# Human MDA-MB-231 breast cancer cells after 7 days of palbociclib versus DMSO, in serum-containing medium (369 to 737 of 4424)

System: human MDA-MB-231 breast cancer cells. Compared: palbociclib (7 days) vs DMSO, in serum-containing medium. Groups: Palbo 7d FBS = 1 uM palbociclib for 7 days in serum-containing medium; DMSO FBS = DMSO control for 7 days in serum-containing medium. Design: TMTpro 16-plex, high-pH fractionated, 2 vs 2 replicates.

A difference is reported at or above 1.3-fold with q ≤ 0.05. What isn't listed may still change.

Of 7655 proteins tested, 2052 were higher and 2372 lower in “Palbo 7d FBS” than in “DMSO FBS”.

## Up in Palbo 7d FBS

| Gene name | Fold change | Same direction in | q |
| --- | --- | --- | --- |
| HMGCS1 | 2.6× | 2/2 | 6e-07 |
| MRC2 | 2.6× | 2/2 | 7e-07 |
| F3 | 2.6× | 2/2 | 6e-07 |
| TIMP2 | 2.6× | 2/2 | 6e-07 |
| PEX11B | 2.6× | 2/2 | 6e-07 |
| UBL3 | 2.6× | 2/2 | 2e-05 |
| CEP170B | 2.6× | 2/2 | 2e-05 |
| CDK18 | 2.6× | 2/2 | 0.0001 |
| MAOA | 2.6× | 2/2 | 6e-07 |
| TSPAN8 | 2.6× | 2/2 | 1e-06 |
| GSTK1 | 2.6× | 2/2 | 7e-07 |
| IL1RAP | 2.6× | 2/2 | 1e-06 |
| HLA-G | 2.6× | 2/2 | 1e-06 |
| CD63 | 2.6× | 2/2 | 9e-07 |
| PLPP1 | 2.6× | 2/2 | 9e-07 |
| CERCAM | 2.6× | 2/2 | 1e-05 |
| PSAP | 2.6× | 2/2 | 9e-07 |
| G6PD | 2.5× | 2/2 | 8e-07 |
| CCPG1 | 2.5× | 2/2 | 7e-07 |
| HLA-DPB1 | 2.5× | 2/2 | 1e-06 |
| VLDLR | 2.5× | 2/2 | 3e-06 |
| ASAH1 | 2.5× | 2/2 | 9e-07 |
| AK4 | 2.5× | 2/2 | 7e-07 |
| EDIL3 | 2.5× | 2/2 | 7e-07 |
| MVK | 2.5× | 2/2 | 7e-07 |
| ETFB | 2.5× | 2/2 | 7e-07 |
| ME1 | 2.5× | 2/2 | 7e-07 |
| CCRL2 | 2.5× | 2/2 | 3e-06 |
| TAX1BP1 | 2.5× | 2/2 | 7e-07 |
| HSPB8 | 2.5× | 2/2 | 2e-05 |
| LDAF1 | 2.5× | 2/2 | 2e-05 |
| SPANXC | 2.5× | 2/2 | 1e-06 |
| CKAP4 | 2.5× | 2/2 | 8e-07 |
| FDPS | 2.5× | 2/2 | 1e-06 |
| SCARB2 | 2.5× | 2/2 | 7e-07 |
| PTTG1IP | 2.5× | 2/2 | 8e-07 |
| PLIN2 | 2.5× | 2/2 | 7e-07 |
| MGST3 | 2.5× | 2/2 | 7e-07 |
| HGSNAT | 2.5× | 2/2 | 9e-06 |
| CRAT | 2.5× | 2/2 | 7e-07 |
| PCSK9 | 2.5× | 2/2 | 1e-06 |
| ATP1A4 | 2.5× | 2/2 | 0.04 |
| RHBDF2 | 2.5× | 2/2 | 7e-07 |
| ACLY | 2.5× | 2/2 | 8e-07 |
| WFS1 | 2.5× | 2/2 | 7e-07 |
| CRELD1 | 2.5× | 2/2 | 9e-07 |
| PRDX5 | 2.5× | 2/2 | 1e-06 |
| RRAS | 2.5× | 2/2 | 1e-06 |
| TNIK | 2.5× | 2/2 | 4e-06 |
| MPZL1 | 2.5× | 2/2 | 8e-07 |
| CD99L2 | 2.5× | 2/2 | 6e-06 |
| CXADR | 2.5× | 2/2 | 9e-07 |
| SQOR | 2.5× | 2/2 | 7e-07 |
| HADHB | 2.5× | 2/2 | 1e-06 |
| CD9 | 2.5× | 2/2 | 7e-07 |
| IFIT1 | 2.5× | 2/2 | 7e-07 |
| FTL | 2.5× | 2/2 | 7e-07 |
| ZNF382 | 2.5× | 2/2 | 0.009 |
| SULT1A4 | 2.4× | 2/2 | 7e-05 |
| L1CAM | 2.4× | 2/2 | 8e-07 |
| SYNGR2 | 2.4× | 2/2 | 7e-07 |
| SORBS2 | 2.4× | 2/2 | 2e-05 |
| PLXND1 | 2.4× | 2/2 | 5e-06 |
| PRXL2A | 2.4× | 2/2 | 7e-07 |
| CST2 | 2.4× | 2/2 | 0.0006 |
| TCP11L2 | 2.4× | 2/2 | 2e-05 |
| NT5C2 | 2.4× | 2/2 | 7e-07 |
| MROH1 | 2.4× | 2/2 | 2e-06 |
| HADHA | 2.4× | 2/2 | 8e-07 |
| RRAS2 | 2.4× | 2/2 | 7e-07 |
| NIPSNAP3A | 2.4× | 2/2 | 7e-07 |
| TNIP1 | 2.4× | 2/2 | 7e-07 |
| C6orf132 | 2.4× | 2/2 | 0.0005 |
| LSS | 2.4× | 2/2 | 8e-07 |
| HEG1 | 2.4× | 2/2 | 8e-07 |
| TMEM120A | 2.4× | 2/2 | 1e-06 |
| AHNAK2 | 2.4× | 2/2 | 8e-07 |
| KCT2 | 2.4× | 2/2 | 1e-06 |
| PDIA5 | 2.4× | 2/2 | 1e-06 |
| PXDN | 2.4× | 2/2 | 8e-07 |
| ZDHHC9 | 2.4× | 2/2 | 6e-06 |
| ERGIC1 | 2.3× | 2/2 | 8e-07 |
| CYB5R1 | 2.3× | 2/2 | 3e-06 |
| CPEB2 | 2.3× | 2/2 | 3e-05 |
| TM7SF2 | 2.3× | 2/2 | 2e-05 |
| SCP2 | 2.3× | 2/2 | 8e-07 |
| IGFBP7 | 2.3× | 2/2 | 2e-06 |
| CASP1 | 2.3× | 2/2 | 2e-05 |
| SLC67A1 | 2.3× | 2/2 | 5e-05 |
| RAB27B | 2.3× | 2/2 | 8e-07 |
| PCYOX1 | 2.3× | 2/2 | 8e-07 |
| CAPRIN2 | 2.3× | 2/2 | 9e-06 |
| TAP1 | 2.3× | 2/2 | 8e-07 |
| MYOF | 2.3× | 2/2 | 9e-07 |
| LGALS3BP | 2.3× | 2/2 | 8e-07 |
| DAB2 | 2.3× | 2/2 | 8e-07 |
| TMEM127 | 2.3× | 2/2 | 2e-06 |
| PCYT2 | 2.3× | 2/2 | 8e-07 |
| DECR2 | 2.3× | 2/2 | 9e-07 |
| MILR1 | 2.3× | 2/2 | 8e-06 |
| PLXNA3 | 2.3× | 2/2 | 9e-06 |
| ATP2B4 | 2.3× | 2/2 | 9e-07 |
| P4HA1 | 2.3× | 2/2 | 2e-06 |
| MMAB | 2.3× | 2/2 | 9e-07 |
| ANXA4 | 2.3× | 2/2 | 9e-07 |
| TSC22D2 | 2.3× | 2/2 | 2e-06 |
| CALU | 2.3× | 2/2 | 1e-05 |
| GUK1 | 2.3× | 2/2 | 1e-06 |
| CD59 | 2.3× | 2/2 | 9e-07 |
| F11R | 2.3× | 2/2 | 9e-07 |
| UXS1 | 2.3× | 2/2 | 9e-07 |
| ACOT1 | 2.3× | 2/2 | 9e-07 |
| STXBP6 | 2.2× | 2/2 | 2e-06 |
| CAT | 2.2× | 2/2 | 1e-06 |
| MCAM | 2.2× | 2/2 | 3e-06 |
| TAPBP | 2.2× | 2/2 | 9e-07 |
| IGSF8 | 2.2× | 2/2 | 8e-06 |
| GRN | 2.2× | 2/2 | 5e-06 |
| OSBPL5 | 2.2× | 2/2 | 0.0003 |
| FASN | 2.2× | 2/2 | 9e-07 |
| ATP6V0A1 | 2.2× | 2/2 | 9e-07 |
| AGRN | 2.2× | 2/2 | 6e-06 |
| MCCC1 | 2.2× | 2/2 | 9e-07 |
| TMEM104 | 2.2× | 2/2 | 4e-06 |
| TMEM248 | 2.2× | 2/2 | 1e-05 |
| PRSS23 | 2.2× | 2/2 | 1e-06 |
| MXRA7 | 2.2× | 2/2 | 9e-07 |
| SLC25A20 | 2.2× | 2/2 | 9e-07 |
| CARD16 | 2.2× | 2/2 | 4e-05 |
| TST | 2.2× | 2/2 | 9e-07 |
| SLC35F6 | 2.2× | 2/2 | 9e-07 |
| HSD17B12 | 2.2× | 2/2 | 1e-06 |
| ITGA3 | 2.2× | 2/2 | 1e-06 |
| MAPRE3 | 2.2× | 2/2 | 3e-06 |
| PYROXD2 | 2.2× | 2/2 | 1e-06 |
| SPATA20 | 2.2× | 2/2 | 2e-06 |
| TRIM16 | 2.2× | 2/2 | 2e-06 |
| D2HGDH | 2.2× | 2/2 | 9e-05 |
| ENDOD1 | 2.2× | 2/2 | 1e-06 |
| TSPAN14 | 2.2× | 2/2 | 1e-06 |
| AGPAT4 | 2.2× | 2/2 | 0.0001 |
| SH3BGRL | 2.2× | 2/2 | 1e-06 |
| TMEM53 | 2.2× | 2/2 | 3e-05 |
| SFT2D2 | 2.2× | 2/2 | 3e-06 |
| CARS2 | 2.2× | 2/2 | 1e-06 |
| FKBP9 | 2.2× | 2/2 | 1e-06 |
| OAS2 | 2.2× | 2/2 | 1e-05 |
| TUBB1 | 2.2× | 2/2 | 0.006 |
| CPT2 | 2.2× | 2/2 | 1e-06 |
| TRPM4 | 2.2× | 2/2 | 5e-06 |
| NHLRC3 | 2.2× | 2/2 | 2e-06 |
| OCC1 | 2.2× | 2/2 | 1e-06 |
| RNF149 | 2.2× | 2/2 | 1e-06 |
| LTBR | 2.2× | 2/2 | 2e-06 |
| NCOA4 | 2.2× | 2/2 | 1e-06 |
| MYL9 | 2.2× | 2/2 | 9e-06 |
| PEA15 | 2.2× | 2/2 | 3e-06 |
| ALDH1B1 | 2.2× | 2/2 | 1e-06 |
| LAMB2 | 2.2× | 2/2 | 1e-06 |
| GABARAPL2 | 2.2× | 2/2 | 4e-06 |
| MAP2 | 2.2× | 2/2 | 1e-05 |
| SQSTM1 | 2.2× | 2/2 | 1e-06 |
| ATP1B1 | 2.2× | 2/2 | 1e-06 |
| CD47 | 2.1× | 2/2 | 1e-06 |
| IDH1 | 2.1× | 2/2 | 1e-06 |
| LACTB | 2.1× | 2/2 | 1e-06 |
| TBC1D8B | 2.1× | 2/2 | 0.0006 |
| VPS41 | 2.1× | 2/2 | 1e-06 |
| CD74 | 2.1× | 2/2 | 1e-06 |
| PC | 2.1× | 2/2 | 1e-06 |
| CDC42BPA | 2.1× | 2/2 | 1e-06 |
| SMPD1 | 2.1× | 2/2 | 5e-06 |
| PLAU | 2.1× | 2/2 | 1e-06 |
| SLC8B1 | 2.1× | 2/2 | 4e-05 |
| CRIM1 | 2.1× | 2/2 | 1e-06 |
| SLC38A7 | 2.1× | 2/2 | 0.0002 |
| COL8A1 | 2.1× | 2/2 | 2e-06 |
| PFKFB4 | 2.1× | 2/2 | 3e-05 |
| CYB5R3 | 2.1× | 2/2 | 3e-06 |
| TFPI | 2.1× | 2/2 | 2e-05 |
| P4HA2 | 2.1× | 2/2 | 1e-06 |
| EFHD1 | 2.1× | 2/2 | 1e-06 |
| CYBC1 | 2.1× | 2/2 | 3e-05 |
| VAMP8 | 2.1× | 2/2 | 1e-05 |

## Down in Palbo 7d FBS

| Gene | Fold change | Same direction in | q |
| --- | --- | --- | --- |
| SIRT1 | 2.9× | 2/2 | 6e-07 |
| RRP7A | 2.9× | 2/2 | 4e-06 |
| FUBP1 | 2.9× | 2/2 | 9e-07 |
| GRPEL2 | 2.9× | 2/2 | 7e-06 |
| ABT1 | 2.9× | 2/2 | 7e-07 |
| SHCBP1 | 2.9× | 2/2 | 6e-07 |
| ZSCAN26 | 2.9× | 2/2 | 4e-06 |
| TACC3 | 2.8× | 2/2 | 6e-07 |
| NSMCE4A | 2.8× | 2/2 | 6e-07 |
| ZNF581 | 2.8× | 2/2 | 3e-06 |
| PCNA | 2.8× | 2/2 | 8e-07 |
| FANCD2 | 2.8× | 2/2 | 7e-07 |
| CENPF | 2.8× | 2/2 | 6e-07 |
| RNASEH2C | 2.8× | 2/2 | 7e-07 |
| RNASEH2A | 2.8× | 2/2 | 6e-07 |
| FKBP5 | 2.8× | 2/2 | 7e-07 |
| DCAF13 | 2.8× | 2/2 | 7e-07 |
| RTF2 | 2.8× | 2/2 | 7e-07 |
| NCAPG | 2.8× | 2/2 | 6e-07 |
| KIAA1143 | 2.8× | 2/2 | 6e-07 |
| CKAP2 | 2.8× | 2/2 | 6e-07 |
| BUD23 | 2.8× | 2/2 | 6e-07 |
| KIN | 2.8× | 2/2 | 6e-07 |
| USP1 | 2.8× | 2/2 | 1e-06 |
| CHAF1A | 2.8× | 2/2 | 2e-05 |
| VEZF1 | 2.8× | 2/2 | 2e-06 |
| KAT7 | 2.8× | 2/2 | 8e-07 |
| SMC1A | 2.8× | 2/2 | 7e-07 |
| KIF23 | 2.8× | 2/2 | 6e-07 |
| RACGAP1 | 2.7× | 2/2 | 8e-07 |
| C1D | 2.7× | 2/2 | 1e-06 |
| CTDSPL2 | 2.7× | 2/2 | 6e-07 |
| POLE3 | 2.7× | 2/2 | 7e-07 |
| RBM8A | 2.7× | 2/2 | 9e-07 |
| VPS72 | 2.7× | 2/2 | 6e-07 |
| TCEA1 | 2.7× | 2/2 | 7e-07 |
| NCAPH | 2.7× | 2/2 | 7e-07 |
| MRFAP1 | 2.7× | 2/2 | 2e-06 |
| BCCIP | 2.7× | 2/2 | 3e-06 |
| CRIPT | 2.7× | 2/2 | 6e-06 |
| PIAS2 | 2.7× | 2/2 | 8e-06 |
| SMARCA5 | 2.7× | 2/2 | 9e-07 |
| NCAPD2 | 2.7× | 2/2 | 8e-07 |
| NOL7 | 2.7× | 2/2 | 6e-07 |
| BYSL | 2.7× | 2/2 | 1e-06 |
| TRIR | 2.7× | 2/2 | 9e-07 |
| TDP2 | 2.7× | 2/2 | 8e-07 |
| SNAPC1 | 2.7× | 2/2 | 1e-05 |
| DEK | 2.7× | 2/2 | 1e-06 |
| FAM32A | 2.7× | 2/2 | 4e-06 |
| PLK1 | 2.7× | 2/2 | 6e-07 |
| NOL10 | 2.7× | 2/2 | 6e-07 |
| HMGN2 | 2.7× | 2/2 | 3e-06 |
| CBX3 | 2.7× | 2/2 | 6e-07 |
| USP36 | 2.7× | 2/2 | 7e-07 |
| CENPE | 2.7× | 2/2 | 6e-07 |
| MND1 | 2.7× | 2/2 | 1e-05 |
| RFC2 | 2.7× | 2/2 | 6e-07 |
| DCUN1D5 | 2.7× | 2/2 | 2e-06 |
| WDR12 | 2.6× | 2/2 | 6e-07 |
| CSPP1 | 2.6× | 2/2 | 2e-06 |
| H2AC21 | 2.6× | 2/2 | 1e-05 |
| SFPQ | 2.6× | 2/2 | 3e-06 |
| JUN | 2.6× | 2/2 | 3e-06 |
| KIF15 | 2.6× | 2/2 | 6e-07 |
| CHORDC1 | 2.6× | 2/2 | 2e-06 |
| UTP3 | 2.6× | 2/2 | 7e-06 |
| SKA2 | 2.6× | 2/2 | 6e-06 |
| STEEP1 | 2.6× | 2/2 | 9e-07 |
| CCDC86 | 2.6× | 2/2 | 1e-05 |
| ZCCHC9 | 2.6× | 2/2 | 7e-07 |
| NAT10 | 2.6× | 2/2 | 7e-07 |
| ZCCHC4 | 2.6× | 2/2 | 1e-06 |
| H2BC18 | 2.6× | 2/2 | 3e-05 |
| HMMR | 2.6× | 2/2 | 1e-06 |
| CCNA2 | 2.6× | 2/2 | 7e-07 |
| FAM204A | 2.6× | 2/2 | 4e-06 |
| KIF20B | 2.6× | 2/2 | 6e-07 |
| PARP2 | 2.6× | 2/2 | 7e-07 |
| HDAC2 | 2.6× | 2/2 | 9e-07 |
| NOP14 | 2.6× | 2/2 | 8e-07 |
| H2BC12L | 2.6× | 2/2 | 4e-06 |
| UQCC3 | 2.6× | 2/2 | 7e-06 |
| BAZ1B | 2.6× | 2/2 | 9e-07 |
| BUB1 | 2.6× | 2/2 | 8e-07 |
| EXOSC6 | 2.6× | 2/2 | 2e-06 |
| MED30 | 2.6× | 2/2 | 8e-06 |
| POLD2 | 2.6× | 2/2 | 8e-07 |
| SMNDC1 | 2.6× | 2/2 | 1e-06 |
| TMA16 | 2.6× | 2/2 | 2e-06 |
| NCAPH2 | 2.6× | 2/2 | 2e-06 |
| UTP18 | 2.6× | 2/2 | 9e-07 |
| NCAPG2 | 2.6× | 2/2 | 7e-07 |
| KPNA2 | 2.6× | 2/2 | 9e-07 |
| CKAP2L | 2.6× | 2/2 | 6e-06 |
| SLBP | 2.6× | 2/2 | 7e-07 |
| FAT3 | 2.6× | 2/2 | 7e-05 |
| BRIX1 | 2.5× | 2/2 | 3e-06 |
| NAGS | 2.5× | 2/2 | 3e-05 |
| ZNF277 | 2.5× | 2/2 | 3e-06 |
| EIF4A3 | 2.5× | 2/2 | 7e-07 |
| KLF16 | 2.5× | 2/2 | 5e-06 |
| NFYC | 2.5× | 2/2 | 2e-06 |
| CABLES2 | 2.5× | 2/2 | 1e-05 |
| KIF22 | 2.5× | 2/2 | 8e-07 |
| PCIF1 | 2.5× | 2/2 | 7e-07 |
| LUC7L | 2.5× | 2/2 | 3e-05 |
| CENPK | 2.5× | 2/2 | 7e-05 |
| PABPN1 | 2.5× | 2/2 | 9e-07 |
| ASPM | 2.5× | 2/2 | 7e-07 |
| ING3 | 2.5× | 2/2 | 1e-05 |
| MSH2 | 2.5× | 2/2 | 7e-07 |
| KHDRBS3 | 2.5× | 2/2 | 4e-06 |
| SP3 | 2.5× | 2/2 | 7e-06 |
| ISG20L2 | 2.5× | 2/2 | 9e-07 |
| NR2C2AP | 2.5× | 2/2 | 7e-07 |
| BUD13 | 2.5× | 2/2 | 2e-06 |
| YEATS4 | 2.5× | 2/2 | 1e-06 |
| UBR7 | 2.5× | 2/2 | 7e-07 |
| TIPIN | 2.5× | 2/2 | 3e-06 |
| CEP78 | 2.5× | 2/2 | 0.0002 |
| POLD1 | 2.5× | 2/2 | 7e-07 |
| CRNKL1 | 2.5× | 2/2 | 7e-07 |
| RBBP4 | 2.5× | 2/2 | 1e-05 |
| FUS | 2.5× | 2/2 | 1e-06 |
| HEXIM1 | 2.5× | 2/2 | 1e-06 |
| EXOSC8 | 2.5× | 2/2 | 8e-07 |
| TSR1 | 2.5× | 2/2 | 7e-07 |
| IMPDH2 | 2.5× | 2/2 | 5e-06 |
| CIP2A | 2.5× | 2/2 | 7e-07 |
| BUB3 | 2.5× | 2/2 | 7e-07 |
| H2AC20 | 2.5× | 2/2 | 9e-06 |
| GRWD1 | 2.5× | 2/2 | 2e-06 |
| SMC4 | 2.5× | 2/2 | 7e-07 |
| RPS19BP1 | 2.5× | 2/2 | 5e-06 |
| SP1 | 2.5× | 2/2 | 1e-06 |
| KDM2A | 2.5× | 2/2 | 7e-07 |
| CHLSN | 2.5× | 2/2 | 7e-07 |
| WBP4 | 2.5× | 2/2 | 7e-07 |
| RBM28 | 2.5× | 2/2 | 9e-07 |
| WDR3 | 2.5× | 2/2 | 7e-07 |
| MSH6 | 2.5× | 2/2 | 8e-07 |
| ZBTB2 | 2.5× | 2/2 | 3e-06 |
| ZNHIT3 | 2.5× | 2/2 | 2e-06 |
| BACC1 | 2.5× | 2/2 | 3e-06 |
| RIOK2 | 2.5× | 2/2 | 9e-07 |
| POLR1E | 2.5× | 2/2 | 7e-07 |
| SLX9 | 2.5× | 2/2 | 1e-06 |
| BOP1 | 2.5× | 2/2 | 2e-06 |
| PAPOLG | 2.5× | 2/2 | 1e-06 |
| ELAC2 | 2.4× | 2/2 | 9e-07 |
| UTP15 | 2.4× | 2/2 | 9e-07 |
| ASNS | 2.4× | 2/2 | 2e-06 |
| ACTL6A | 2.4× | 2/2 | 1e-06 |
| SUZ12 | 2.4× | 2/2 | 7e-07 |
| DDX27 | 2.4× | 2/2 | 4e-06 |
| GTSE1 | 2.4× | 2/2 | 1e-06 |
| RRP9 | 2.4× | 2/2 | 7e-07 |
| H2AX | 2.4× | 2/2 | 8e-06 |
| DHPS | 2.4× | 2/2 | 7e-07 |
| TXNL4B | 2.4× | 2/2 | 3e-06 |
| CWC27 | 2.4× | 2/2 | 7e-07 |
| NSMCE3 | 2.4× | 2/2 | 2e-06 |
| CHRAC1 | 2.4× | 2/2 | 2e-06 |
| WDR46 | 2.4× | 2/2 | 2e-06 |
| AMD1 | 2.4× | 2/2 | 2e-06 |
| SAAL1 | 2.4× | 2/2 | 7e-07 |
| SAPCD2 | 2.4× | 2/2 | 9e-06 |
| RCC2 | 2.4× | 2/2 | 7e-07 |
| RNF169 | 2.4× | 2/2 | 4e-06 |
| DDX5 | 2.4× | 2/2 | 3e-06 |
| CHAC2 | 2.4× | 2/2 | 5e-06 |
| NOPCHAP1 | 2.4× | 2/2 | 1e-06 |
| CDC5L | 2.4× | 2/2 | 3e-06 |
| ASF1B | 2.4× | 2/2 | 3e-06 |
| PES1 | 2.4× | 2/2 | 7e-07 |
| PHF19 | 2.4× | 2/2 | 1e-06 |
| LIN54 | 2.4× | 2/2 | 1e-06 |
| CCDC82 | 2.4× | 2/2 | 3e-06 |
| SYF2 | 2.4× | 2/2 | 3e-06 |
| TDP1 | 2.4× | 2/2 | 4e-06 |
| GALNT13 | 2.4× | 2/2 | 9e-06 |
| SSRP1 | 2.4× | 2/2 | 8e-07 |
| EXOSC1 | 2.4× | 2/2 | 8e-07 |
| EYA3 | 2.4× | 2/2 | 3e-06 |